Cricetulus griseus I79_025699 Succinyl-CoA ligase

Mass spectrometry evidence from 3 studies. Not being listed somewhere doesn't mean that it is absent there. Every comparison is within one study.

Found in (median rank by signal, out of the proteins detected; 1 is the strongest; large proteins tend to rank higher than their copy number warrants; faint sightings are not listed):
- CHO-K1GS cells: #1200 of 4700 (1 study)
- CHO-K1 cells: #1800 of 5000 (2 studies, 1400 to 2100)

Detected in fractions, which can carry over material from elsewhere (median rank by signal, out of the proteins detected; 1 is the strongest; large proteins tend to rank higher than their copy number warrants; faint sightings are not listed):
- CHO cells, subcellular fractions pooled: #1100 of 4600 (1 study)